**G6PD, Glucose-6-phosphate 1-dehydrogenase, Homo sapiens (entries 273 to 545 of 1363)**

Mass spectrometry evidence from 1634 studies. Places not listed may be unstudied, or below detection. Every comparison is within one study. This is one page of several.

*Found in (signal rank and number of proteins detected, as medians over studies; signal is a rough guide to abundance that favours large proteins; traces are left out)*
* C3A cells: rank 280 of 3400 (1 study)
* cardiac endothelial cells: rank 440 of 8400 (1 study)
* granulosa cells: rank 300 of 4000 (4 studies, 240 to 330)
* dermal microvascular endothelial cells: rank 390 of 6700 (2 studies, 300 to 490)
* alveolar type 2 epithelial cells: rank 240 of 2600 (1 study)
* THP-1 macrophages: rank 270 of 3200 (11 studies, middle half 230 to 350)
* astrocytes (Homo sapiens with Severe acute respiratory syndrome coronavirus 2): rank 360 of 5600 (1 study)
* intervertebral disc: rank 180 of 1400 (1 study)
* PC-3 and PC-3M cells: rank 250 of 2600 (1 study)
* naive B cells: rank 280 of 3300 (2 studies, 240 to 320)
* Jurkat cells: rank 380 of 5900 (18 studies, middle half 290 to 550)
* ML-2 cells: rank 380 of 5800 (1 study)
* THP-1 cells (Homo sapiens with Mycobacterium marinum): rank 270 of 3100 (1 study)
* pancreatic stroma: rank 220 of 2000 (1 study)
* MUTZ-3 cells: rank 320 of 4200 (1 study)
* intervertebral disc (Homo sapiens with Mycobacterium tuberculosis): rank 180 of 1400 (1 study)
* dermal lymphatic endothelial cells: rank 340 of 4600 (1 study)
* urothelial cells: rank 430 of 7500 (1 study)
* ReN-derived astrocytes: rank 240 of 2300 (1 study)
* NCI-H660 cells: rank 490 of 9500 (1 study)
* kidney endothelial cells: rank 460 of 8500 (1 study)
* HCA2 fibroblasts: rank 220 of 2000 (1 study)
* gastric cancer cell lines: rank 440 of 7500 (1 study)
* HCT116 cells: rank 370 of 5300 (33 studies, middle half 320 to 540)
* vertebra bone marrow: rank 380 of 5400 (1 study)
* NP/inner annulus fibrosus: rank 160 of 990 (1 study)
* Caco-2 cells (Homo sapiens with Severe acute respiratory syndrome coronavirus 2): rank 370 of 5100 (4 studies, 330 to 660)
* umbilical cord blood: rank 240 of 2200 (1 study)
* pancreatic cancer cells: rank 410 of 6300 (3 studies, 370 to 1000)
* Ewing sarcoma cells: rank 440 of 7300 (1 study)
* peripheral blood leukocytes: rank 330 of 4100 (1 study)
* surgical drain fluid: rank 210 of 1700 (1 study)
* HSB-2 cells: rank 300 of 3300 (1 study)
* uterine fluid: rank 260 of 2400 (1 study)
* patient-derived tumoroids: rank 430 of 6600 (1 study)
* MelJuSo cells: rank 370 of 5000 (2 studies, 370 to 380)
* saliva (microbial community with Homo sapiens): rank 180 of 1100 (1 study)
* SU.86.86 cells: rank 470 of 7900 (1 study)
* gingival crevicular fluid: rank 160 of 880 (1 study)
* circulating osteoprogenitor cells: rank 280 of 2900 (1 study)
* iPSC-derived macrophages: rank 360 of 4500 (4 studies, 44 to 640)
* skull bone marrow: rank 350 of 4300 (1 study)
* leukemic stem/progenitor cells: rank 470 of 7800 (1 study)
* renal proximal tubular epithelial cells (Homo sapiens with BK polyomavirus): rank 460 of 7500 (1 study)
* endometrial organoids: rank 180 of 1100 (1 study)
* prostate cancer cells: rank 450 of 7100 (3 studies, 340 to 1400)
* MOLT-16 cells: rank 310 of 3400 (1 study)
* enteroids: rank 430 of 6300 (1 study)
* naive T cells: rank 400 of 5400 (1 study)
* organotypic epidermis: rank 440 of 6700 (1 study)
* urothelial cells (Homo sapiens with BK polyomavirus): rank 470 of 7500 (1 study)
* stem cell-derived cerebral organoids: rank 410 of 5600 (1 study)
* CD4+CCR6+ T cells: rank 390 of 5000 (1 study)
* peripheral blood leukemia cells: rank 410 of 5600 (3 studies, 290 to 520)
* MM6 cells: rank 420 of 5900 (1 study)
* upper respiratory tract swabs (Homo sapiens with Severe acute respiratory syndrome coronavirus 2): rank 190 of 1200 (1 study)
* KARPAS-45 cells: rank 320 of 3400 (1 study)
* chronic lymphocytic leukemia cells: rank 340 of 3800 (3 studies, 240 to 450)
* choroid plexus organoids: rank 440 of 6300 (1 study)
* SW620 cells: rank 400 of 5000 (6 studies, 220 to 870)
* DKFZ-BT66 cells: rank 420 of 5700 (1 study)
* thrombus: rank 240 of 1800 (2 studies, 85 to 390)
* renal proximal tubular epithelial cells: rank 490 of 7500 (1 study)
* HepG2 cells: rank 430 of 5800 (21 studies, middle half 260 to 550)
* LOUCY cells: rank 340 of 3600 (1 study)
* pancreatic stellate cells: rank 290 of 2600 (2 studies, 220 to 370)
* RCC4 cells: rank 450 of 6300 (1 study)
* SW480 cells: rank 460 of 6500 (9 studies, middle half 250 to 460)
* lymphoma cell lines: rank 540 of 9100 (1 study)
* KURAMOCHI cells: rank 410 of 5100 (1 study)
* mobilized peripheral blood CD34+ cells: rank 530 of 8300 (1 study)
* HFE cells: rank 240 of 1700 (1 study)
* bone marrow mesenchymal stromal cells: rank 400 of 4800 (2 studies, 280 to 520)
* MDA-MB-231 cells: rank 380 of 4100 (40 studies, middle half 210 to 500)
* adrenal gland: rank 460 of 6300 (3 studies, 250 to 990)
* umbilical vein endothelial cells: rank 380 of 4100 (6 studies, 260 to 620)
* ocular surface: rank 240 of 1600 (1 study)
* SW1710 cells: rank 300 of 2500 (1 study)
* OVCAR-3 cells: rank 500 of 7300 (3 studies, 360 to 1200)
* ALL-SIL cells: rank 340 of 3300 (1 study)
* JeKo-1 cells: rank 440 of 5500 (1 study)
* MV4-11 cells: rank 490 of 6700 (5 studies, 350 to 690)
* hESC-derived organoids: rank 510 of 7200 (1 study)
* RT-112 cells: rank 300 of 2600 (2 studies, 150 to 460)
* SNU-C5 cells (Homo sapiens with Escherichia coli): rank 570 of 9100 (1 study)
* peripheral blood AML blasts: rank 450 of 5500 (1 study)
* OVSAHO cells: rank 430 of 5000 (1 study)
* Ewing sarcoma xenograft tumors (Homo sapiens with Mus musculus): rank 450 of 5600 (1 study)
* MKN cells: rank 290 of 2200 (1 study)
* ABC-1 cells: rank 350 of 3300 (1 study)
* retina: rank 390 of 4100 (2 studies, 360 to 420)
* skull: rank 400 of 4200 (2 studies, 360 to 440)
* trophectoderm stem cells: rank 340 of 3000 (1 study)
* endothelial colony forming cells: rank 560 of 8300 (1 study)
* KM12L4a cells: rank 460 of 5600 (1 study)
* ARPE-19 cells: rank 500 of 6600 (2 studies, 480 to 520)
* iPSC-derived neuronal cells: rank 540 of 7600 (1 study)
* SCC61 cells: rank 360 of 3300 (1 study)
* maternal-fetal contact region: rank 220 of 1200 (1 study)
* HCC1937 cells: rank 400 of 4100 (1 study)
* MEG-01 cells: rank 530 of 7300 (2 studies, 290 to 780)
* BLM cells: rank 550 of 7700 (1 study)
* UPMD2 cells: rank 350 of 3200 (1 study)
* A431 cells: rank 500 of 6200 (4 studies, 380 to 970)
* HEL92.1.7 cells: rank 480 of 5800 (1 study)
* U1 cells (Homo sapiens with Human immunodeficiency virus 1): rank 510 of 6400 (1 study)
* WPMY-1 cells: rank 350 of 3100 (1 study)
* C-28/I2 cells: rank 390 of 3800 (1 study)
* lung adenocarcinoma cells: rank 480 of 5600 (3 studies, 210 to 530)
* PLB-985 cells: rank 490 of 5900 (1 study)
* SK-HEP-1 cells: rank 390 of 3600 (1 study)
* IGROV1 cells: rank 460 of 5200 (1 study)
* bronchial epithelial cells: rank 390 of 3700 (3 studies, 230 to 590)
* iPSC-derived microglia: rank 450 of 4800 (4 studies, 200 to 520)
* PEER cells: rank 380 of 3400 (1 study)
* A431/CCKBR cells: rank 390 of 3500 (1 study)
* T cells: rank 400 of 3700 (7 studies, 200 to 810)
* U937 cells: rank 500 of 5800 (5 studies, 490 to 730)
* memory T cells: rank 490 of 5500 (1 study)
* bone marrow mesenchymal progenitor cells: rank 390 of 3500 (1 study)
* hTERT-BJ-5ta fibroblasts: rank 320 of 2300 (1 study)
* iPSC-derived endothelial cells: rank 550 of 6700 (1 study)
* SK-MEL-28 cells: rank 560 of 7000 (2 studies, 290 to 820)
* HK-2 cells (Homo sapiens with Severe acute respiratory syndrome coronavirus 2): rank 440 of 4300 (1 study)
* low-grade serous ovarian cancer cells: rank 390 of 3400 (1 study)
* triple-negative breast cancer cells: rank 320 of 2300 (1 study)
* RPMI-8226 cells: rank 470 of 4900 (3 studies, 430 to 640)
* thymus: rank 380 of 3100 (1 study)
* NIH:OVCAR-3 cells: rank 480 of 4900 (1 study)
* SNU-C5 cells: rank 600 of 8000 (1 study)
* HAP1 cells: rank 570 of 7000 (12 studies, middle half 450 to 800)
* astrocytes: rank 430 of 4000 (3 studies, 220 to 470)
* iPSC-derived neural stem cells: rank 260 of 1500 (1 study)
* PL45 cells: rank 340 of 2500 (1 study)
* pancreatic duct-like organoids: rank 490 of 5200 (2 studies, 390 to 590)
* HUVEC-CS cells: rank 530 of 5900 (1 study)
* AGS cells: rank 500 of 5300 (3 studies, 430 to 800)
* SU-DIPGXIII cells: rank 350 of 2600 (1 study)
* pancreatic tumor: rank 500 of 5100 (4 studies, 380 to 600)
* 786-O cells: rank 230 of 1100 (4 studies, 44 to 350)
* breast cell lines: rank 340 of 2300 (1 study)
* MOLT-4 cells: rank 530 of 5600 (2 studies, 430 to 620)
* THP-1 cells: rank 470 of 4400 (20 studies, middle half 380 to 620)
* perirhinal cortex: rank 500 of 4900 (1 study)
* astrocytes (Homo sapiens with Human immunodeficiency virus 1 with Severe acute respiratory syndrome coronavirus 2): rank 540 of 5600 (1 study)
* HEK293 Flp-In cells: rank 660 of 8400 (1 study)
* thyroid gland: rank 460 of 4000 (3 studies, 350 to 520)
* drain fluid: rank 280 of 1500 (1 study)
* RERF-LC-KJ cells: rank 410 of 3300 (1 study)
* carotid atherosclerotic plaque: rank 400 of 3000 (2 studies, 310 to 490)
* esophagus: rank 380 of 2800 (6 studies, 27 to 590)
* RS4;11 cells: rank 560 of 5800 (1 study)
* HLE-B3 cells: rank 500 of 4600 (1 study)
* articular chondrocytes: rank 620 of 7200 (1 study)
* bone marrow: rank 450 of 3800 (2 studies, 360 to 550)
* LGG275 astrocytoma cells: rank 530 of 5300 (1 study)
* 2102Ep cells: rank 420 of 3200 (1 study)
* EGI-1 cells: rank 560 of 5800 (1 study)
* SH-SY5Y cells: rank 620 of 7100 (15 studies, middle half 530 to 690)
* tumor-associated macrophages: rank 500 of 4700 (2 studies, 29 to 980)
* pancreatic β-like cell spheroids: rank 360 of 2400 (1 study)
* anterior lens capsule: rank 550 of 5500 (1 study)
* limbal epithelial stem cells: rank 480 of 4100 (1 study)
* THP-1 cells (Homo sapiens with Semliki Forest virus): rank 520 of 4900 (1 study)
* prostate cancer organoids: rank 630 of 7100 (1 study)
* JJN-3 cells: rank 690 of 8400 (1 study)
* Caki-1 cells: rank 350 of 2200 (3 studies, 95 to 600)
* reticulocytes: rank 260 of 1200 (1 study)
* BEAS-2B cells: rank 380 of 2500 (3 studies, 150 to 400)
* SQ20B cells: rank 430 of 3200 (1 study)
* CCRF-CEM cells: rank 460 of 3600 (1 study)
* keratinocytes: rank 490 of 4100 (6 studies, 350 to 740)
* SW48 cells: rank 440 of 3400 (1 study)
* patient-derived glioblastoma cells: rank 490 of 4100 (1 study)
* adipocytes: rank 470 of 3700 (2 studies, 77 to 870)
* neural stem cells: rank 710 of 8400 (2 studies, 640 to 780)
* NB1 cells: rank 710 of 8300 (2 studies, 700 to 720)
* Patu-T cells: rank 410 of 2800 (1 study)
* head and neck squamous cell carcinoma tumor: rank 750 of 9200 (1 study)
* SK-N-SH cells (Homo sapiens with Japanese encephalitis virus): rank 440 of 3200 (1 study)
* NCI-H929 cells: rank 720 of 8500 (1 study)
* embryoid bodies: rank 670 of 7200 (1 study)
* CD4+ T cells: rank 570 of 5200 (4 studies, 350 to 2000)
* stratum corneum: rank 470 of 3500 (1 study)
* lentoid bodies: rank 740 of 8700 (1 study)
* CD8+ T cell clones: rank 420 of 2800 (1 study)
* MCF10A cells: rank 460 of 3400 (11 studies, middle half 340 to 780)
* HaCaT cells: rank 380 of 2300 (10 studies, middle half 250 to 620)
* JSQ-3 cells: rank 450 of 3300 (1 study)
* KBM-7 cells: rank 690 of 7500 (1 study)
* iPSC-derived neural stem cells (Homo sapiens with Dengue virus): rank 310 of 1500 (1 study)
* KG-1 cells: rank 620 of 6000 (1 study)
* RD cells: rank 700 of 7700 (2 studies, 630 to 780)
* tear fluid: rank 420 of 2700 (6 studies, 220 to 620)
* SK-N-SH cells (Homo sapiens with West Nile virus): rank 460 of 3200 (1 study)
* RC-K8 cells: rank 710 of 7800 (1 study)
* pleura: rank 600 of 5500 (1 study)
* Mast97 cells: rank 760 of 8700 (1 study)
* red blood cells: rank 220 of 760 (5 studies, 180 to 260)
* DKFZ-BT40 cells: rank 610 of 5600 (1 study)
* activated CD4+ T cells: rank 480 of 3400 (1 study)
* low-grade serous ovarian carcinoma cell lines: rank 600 of 5500 (1 study)
* CA1 region of hippocampus: rank 600 of 5300 (1 study)
* B cells: rank 440 of 2900 (3 studies, 210 to 660)
* NCI-H1650 cells: rank 470 of 3300 (1 study)
* myotubes: rank 410 of 2500 (3 studies, 220 to 700)
* HT-1080 cells: rank 560 of 4600 (4 studies, 260 to 600)
* OCI-AML2 cells: rank 640 of 6100 (1 study)
* thoracic aorta: rank 680 of 6800 (1 study)
* VM-Cub-1 cells: rank 400 of 2400 (1 study)
* SD-1 cells: rank 620 of 5700 (1 study)
* SIG-M5 cells: rank 630 of 5800 (1 study)
* sonicate fluid: rank 360 of 1900 (2 studies, 300 to 410)
* trophectoderm-like cells: rank 770 of 8600 (1 study)
* skin mast cells: rank 450 of 2900 (1 study)
* SK-N-SH cells: rank 480 of 3300 (1 study)
* LNCaP AI cells: rank 680 of 6700 (1 study)
* MD55A3 cells: rank 730 of 7700 (1 study)
* intestinal epithelial cell monolayers: rank 620 of 5500 (1 study)
* infrarenal aorta: rank 400 of 2300 (1 study)
* LS1034 cells: rank 740 of 7900 (1 study)
* P12-ICHIKAWA cells: rank 480 of 3300 (1 study)
* cortical organoids: rank 580 of 4900 (4 studies, 360 to 1300)
* H441 cells: rank 730 of 7600 (3 studies, 330 to 860)
* meninges: rank 450 of 2800 (2 studies, 440 to 460)
* SK-MEL-147 cells: rank 760 of 8000 (1 study)
* hematopoietic stem cells: rank 500 of 3500 (1 study)
* Flp-In 293 cells: rank 750 of 7700 (1 study)
* HFF cells infected with parasites (Toxoplasma gondii with Homo sapiens): rank 550 of 4000 (1 study)
* NLF cells: rank 520 of 3600 (1 study)
* Huh7 cells (Homo sapiens with MERS coronavirus): rank 710 of 6900 (1 study)
* liver metastasis: rank 720 of 7000 (1 study)
* induced regulatory T cells: rank 510 of 3500 (1 study)
* SK-MEL-239 cells: rank 590 of 4700 (1 study)
* naive pluripotent stem cells: rank 570 of 4300 (1 study)
* OCI-AML5 cells: rank 670 of 5900 (1 study)
* iPSC-derived neurons: rank 720 of 6800 (6 studies, 440 to 1300)
* Kasumi-1 cells: rank 620 of 5000 (2 studies, 540 to 700)
* iPSC-derived podocytes: rank 510 of 3400 (1 study)
* iPSC-derived neural cells: rank 800 of 8300 (1 study)
* mural thrombus: rank 360 of 1700 (1 study)
* luminal progenitor cells: rank 670 of 5800 (1 study)
* gastric tumor tissue immune cells: rank 360 of 1600 (1 study)
* LNCaP cells: rank 620 of 5000 (8 studies, middle half 540 to 750)
* breast tumor: rank 530 of 3700 (8 studies, middle half 440 to 700)
* proximal tubular epithelial cells: rank 700 of 6400 (1 study)
* metastatic pancreatic ductal adenocarcinoma tumor: rank 740 of 7000 (1 study)
* differentiated neurons: rank 500 of 3200 (1 study)
* HGEK-16 gingival keratinocytes (Homo sapiens with Aggregatibacter actinomycetemcomitans): rank 510 of 3300 (1 study)
* entorhinal cortex: rank 620 of 4800 (1 study)
* esophageal epithelium: rank 440 of 2500 (1 study)
* lung: rank 510 of 3200 (10 studies, middle half 270 to 710)
* middle temporal gyrus: rank 510 of 3200 (1 study)
* menstrual blood-derived mesenchymal stem cells: rank 320 of 1300 (1 study)
* ovarian tumor: rank 770 of 7300 (3 studies, 550 to 820)
* synovial membrane: rank 750 of 7000 (1 study)
* OCI-Ly1 cells: rank 800 of 7900 (1 study)
* lymphoblastoid cells: rank 540 of 3600 (2 studies, 540 to 550)
* Merkel cell carcinoma xenograft tumor (Homo sapiens with Mus musculus): rank 940 of 11000 (1 study)
* SeAx cells: rank 540 of 3500 (1 study)
* CHP-212 cells: rank 400 of 1900 (1 study)
* cartilage chondrocytes: rank 510 of 3100 (1 study)
* Caco-2 cells: rank 640 of 4900 (6 studies, 240 to 1500)
* pancreatic tumor epithelium: rank 520 of 3200 (1 study)
* skin organoid epidermis: rank 780 of 7100 (1 study)
* KCNR cells: rank 860 of 8700 (1 study)
* nasal secretions: rank 340 of 1400 (1 study)
* epidermis of skin equivalent: rank 560 of 3700 (1 study)
* podocytes: rank 480 of 2700 (2 studies, 370 to 590)
* SK-MEL-2 cells: rank 760 of 6600 (1 study)
* A375R cells: rank 700 of 5600 (1 study)
* ACHN cells: rank 550 of 3400 (1 study)
* outer annulus fibrosus: rank 370 of 1500 (1 study)